Tacc1 – Transforming, acidic coiled-coil containing protein 1 in Rattus norvegicus

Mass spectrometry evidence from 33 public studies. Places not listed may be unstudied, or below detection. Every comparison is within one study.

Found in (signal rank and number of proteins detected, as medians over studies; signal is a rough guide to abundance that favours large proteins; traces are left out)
• RCS cells — rank 1100 of 3400 (1 study)
• spinal cord — rank 2000 of 6700 (2 studies, 1900 to 2000)
• R28 cells — rank 1700 of 4200 (1 study)
• lung — rank 2300 of 7600 (2 studies, 2100 to 2500)
• NR8383 cells — rank 2100 of 6000 (1 study)
• testis — rank 2300 of 5600 (1 study)
• hippocampus — rank 2900 of 8000 (3 studies, 2300 to 3500)
• atrial cardiomyocytes — rank 2200 of 4400 (1 study)
• heart — rank 2700 of 6500 (2 studies, 2000 to 3500)
• trigeminal ganglion — rank 2400 of 4800 (1 study)
• frontal cortex — rank 2700 of 5800 (2 studies, 2100 to 3300)
• nucleus accumbens — rank 2800 of 5900 (2 studies, 2100 to 3400)
• cardiomyocytes — rank 2600 of 4700 (2 studies, 2500 to 2700)
• neurointermediate lobe of pituitary — rank 3400 of 7400 (2 studies)
• bone marrow mesenchymal stromal cells — rank 3600 of 7300 (1 study)
• medial amygdala — rank 2900 of 4500 (1 study)
• kidney — rank 4000 of 7600 (2 studies, 3900 to 4100)
• glomerulus — rank 3900 of 6200 (1 study)
• right atrium — rank 4000 of 5700 (1 study)
• cultured neuronal cells — rank 4300 of 6300 (1 study)
• INS-1E cells — rank 5800 of 10000 (1 study)

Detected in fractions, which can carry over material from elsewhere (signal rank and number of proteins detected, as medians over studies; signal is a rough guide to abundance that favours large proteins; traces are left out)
• L6 myoblasts, membranes — rank 610 of 6200 (1 study)

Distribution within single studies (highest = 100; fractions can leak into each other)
• skeletal muscle 100, testis 87, lung 75, kidney 18

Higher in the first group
• Tbx18 transduction vs GFP transduction [neonatal rat ventricular myocytes in culture]: 1.5× (n=5)

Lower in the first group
• angiotumoroid (tumor cells plus microvascular fragments) vs microvascular fragment spheroid [angiotumoroids of primary rat breast tumor cells co-cultured with adipose-derived microvascular fragments in low-attachment culture vs spheroids of rat adipose-derived microvascular fragments grown in low-attachment culture]: 2.6× (n=4)
• 3 days of differentiation vs undifferentiated myoblasts [membrane-enriched fraction of rat L6 myoblast cell line differentiated into myotubes]: 1.7× (n=3)
• 7-day myotubes vs undifferentiated myoblasts [membrane-enriched fraction of rat L6 myoblast cell line differentiated into myotubes]: 3× (n=3)
• Torin1 vs untreated, Fam134a/b/c triple knockout [rat RCS chondrosarcoma cells]: 1.6× (n=4)

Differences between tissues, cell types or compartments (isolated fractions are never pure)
• defect callus with scaffold vs contralateral bone, diabetic rats, 21 days [femoral bone tissue of rats]: 1.5× lower (n=4)
• membrane fraction vs total lysate [Rattus norvegicus INS-1E cells]: 1.6× higher (n=3)
• lung vs kidney [Rattus norvegicus]: 4× higher (n=4)
• leg muscle vs kidney [Rattus norvegicus]: 6.1× higher (n=4)
• testis vs kidney [Rattus norvegicus]: 5.1× higher (n=4)